At4g31490 (Coatomer subunit beta-2), Arabidopsis thaliana

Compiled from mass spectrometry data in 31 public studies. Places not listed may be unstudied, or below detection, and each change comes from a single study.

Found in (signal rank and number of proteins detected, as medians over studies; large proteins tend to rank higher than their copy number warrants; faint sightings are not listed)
mature pollen  no. 440 of 3700 (1 study)
cultured cells  no. 1400 of 5100 (2 studies, 410 to 2400)
seedling  no. 1700 of 4700 (13 studies, middle half 800 to 1900)
root  no. 2200 of 7100 (4 studies, 2000 to 4000)
shoot  no. 2100 of 5200 (4 studies, 440 to 2600)
whole plant  no. 2200 of 4600 (5 studies, 300 to 7200)
seed  no. 4000 of 7800 (1 study)

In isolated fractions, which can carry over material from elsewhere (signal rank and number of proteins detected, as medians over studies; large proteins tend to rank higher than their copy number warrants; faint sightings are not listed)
leaf, Golgi apparatus  no. 140 of 730 (1 study)
cotyledon, soluble fraction  no. 300 of 1800 (1 study)

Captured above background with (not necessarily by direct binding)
FER-GFP pull-down vs Lti6b-GFP pull-down, both Silwet mock treated [anti-GFP pull-downs from rosettes of 5-week-old Arabidopsis thaliana Col-0 plants]: quantified only in FER Silwet (n=4)
YFP-RH3 pull-down vs untransformed control, Pst DC3000 hrcC- inoculated [anti-GFP pull-downs from leaves of adult Arabidopsis thaliana plants inoculated with Pseudomonas syringae pv. tomato DC3000 hrcC-]: 3.7× (n=3)
SWP73A-YFP pull-down vs YFP-only control [anti-GFP pull-downs from three-week-old Arabidopsis thaliana plants]: 4.7× (n=6)
SWP73B-YFP pull-down vs YFP-only control [anti-GFP pull-downs from three-week-old Arabidopsis thaliana plants]: 4.2× (n=6)